**gamma-glutamylcyclotransferase (GGCT), Sus scrofa**

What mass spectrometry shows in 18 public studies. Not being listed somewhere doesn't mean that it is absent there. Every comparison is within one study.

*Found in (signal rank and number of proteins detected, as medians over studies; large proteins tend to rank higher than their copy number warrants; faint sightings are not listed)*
liver: rank 770 of 3700 (2 studies, 720 to 830)
kidney: rank 880 of 3300 (1 study)
longissimus dorsi muscle: rank 1400 of 5100 (1 study)
peripheral blood mononuclear cells: rank 1200 of 2800 (1 study)
fermented sausage (Sus scrofa with Lactococcus lactis): rank 1100 of 1900 (1 study)
pancreas: rank 2100 of 6500 (2 studies, 1900 to 2300)
pituitary gland: rank 2300 of 6400 (1 study)
lung: rank 2300 of 6100 (1 study)
anterior pituitary cells: rank 2300 of 6400 (1 study)
endometrium: rank 2100 of 5100 (1 study)
lung: rank 2000 of 4600 (1 study)
pancreatic ductal organoids: rank 2900 of 8300 (1 study)
skeletal muscle: rank 2100 of 3000 (1 study)
heart left ventricle: rank 2400 of 3500 (1 study)

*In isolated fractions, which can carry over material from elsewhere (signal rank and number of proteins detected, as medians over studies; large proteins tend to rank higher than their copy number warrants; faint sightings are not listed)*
kidney, cytosol: rank 280 of 1600 (1 study)
seminal plasma, extracellular vesicles: rank 330 of 1200 (1 study)
liver, cytosol: rank 340 of 1300 (1 study)

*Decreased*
6 months vs 0 months old, large-body Lijiang pigs [longissimus dorsi muscle of large-body Lijiang pigs]: 1.7-fold (n=3)